Title: IL-17 receptor complex in TBK1/IKKε double-knockout versus wild-type mouse ST2 cells after IL-17 stimulation

Wild-type and TBK1/IKKε double-knockout ST2 mouse stromal cells were stimulated with tagged IL-17A for 15 minutes. The receptor complex was purified by sequential FLAG and Strep affinity steps. TBK1 and IKKε phosphorylate the adaptor ACT1, and the study proposes that this releases TRAF6 and so ends signalling from the receptor.

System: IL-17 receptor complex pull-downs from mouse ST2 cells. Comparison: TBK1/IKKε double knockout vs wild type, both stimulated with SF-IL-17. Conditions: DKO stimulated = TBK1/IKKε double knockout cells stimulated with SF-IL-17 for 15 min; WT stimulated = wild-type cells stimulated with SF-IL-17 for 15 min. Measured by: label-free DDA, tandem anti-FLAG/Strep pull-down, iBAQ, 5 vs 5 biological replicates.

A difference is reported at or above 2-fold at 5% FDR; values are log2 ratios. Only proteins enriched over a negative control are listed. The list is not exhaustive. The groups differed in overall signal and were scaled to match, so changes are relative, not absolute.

Of 527 proteins tested, 2 were higher and none lower in “DKO stimulated” than in “WT stimulated”.

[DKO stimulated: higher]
gene_name,protein_id,protein,log2_fold_change,consistent_replicates
Map3k7,Q62073,Mitogen-activated protein kinase kinase kinase 7,+3.0,5/5
Tab1,Q8CF89,TGF-beta-activated kinase 1 and MAP3K7-binding protein 1,+2.7,5/5

The kinase TAK1 (Map3k7) and its binding partner TAB1 are more abundant in the complex from knockout cells. This fits prolonged TRAF6-dependent signalling when the TBK1/IKKε feedback is lost. TBK1 is not detected in the knockout complexes, and the knockout is a gene-edited line that may carry clonal differences.